# PPDK2 – Pyruvate, phosphate dikinase 2 in Zea mays

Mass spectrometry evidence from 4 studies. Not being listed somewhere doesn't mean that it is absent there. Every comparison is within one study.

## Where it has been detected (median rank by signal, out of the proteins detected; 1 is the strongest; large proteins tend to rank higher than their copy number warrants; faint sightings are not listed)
* leaf [#51 of 1200 (1 study)]
* leaf (Zea mays with Bipolaris maydis) [#210 of 680 (1 study)]
* embryo [#690 of 1700 (1 study)]
* callus [#810 of 1400 (1 study)]
* root [#1300 of 2200 (1 study)]

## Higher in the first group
* mature embryo vs immature embryo — mature zygotic embryos of maize Tuxpeño VS-535 vs immature zygotic embryos of maize Tuxpeño VS-535 — 1.9-fold (n=3)

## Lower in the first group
* callus induced from mature embryo (one month) vs mature embryo — callus induced in culture from mature zygotic embryos of maize Tuxpeño VS-535 vs mature zygotic embryos of maize Tuxpeño VS-535 — 4.5-fold (n=3)